== NSUN2 RNA cytosine-C(5)-methyltransferase NSUN2, Gallus gallus [Q5ZLV4] ==

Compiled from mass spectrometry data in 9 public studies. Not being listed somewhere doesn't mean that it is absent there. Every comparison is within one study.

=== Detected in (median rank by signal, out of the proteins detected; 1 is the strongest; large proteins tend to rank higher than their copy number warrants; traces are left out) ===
- bursa of Fabricius (Gallus gallus with Reticuloendotheliosis virus)  no. 550 of 5600 (1 study)
- DT40 cells  no. 550 of 5100 (2 studies, 540 to 570)
- midbrain  no. 840 of 5800 (1 study)
- DF-1 cells  no. 1300 of 2800 (1 study)
- chondrogenic micromass culture  no. 2000 of 5900 (1 study)
- DF-1 cells (Gallus gallus with Infectious bursal disease virus)  no. 1500 of 2900 (1 study)
- liver  no. 2500 of 5300 (1 study)
- brain  no. 4100 of 6300 (1 study)

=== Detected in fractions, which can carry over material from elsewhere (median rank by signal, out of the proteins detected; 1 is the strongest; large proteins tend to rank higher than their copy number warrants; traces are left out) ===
- DT40 cells, chromatin  no. 600 of 4200 (1 study)

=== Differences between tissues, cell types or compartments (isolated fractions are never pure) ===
- migrasomes (collagen) vs cell body [Gallus gallus embryo cells]: 1.6-fold lower (n=3)
- migrasomes (trypsin) vs cell body [Gallus gallus embryo cells]: 1.4-fold lower (n=2)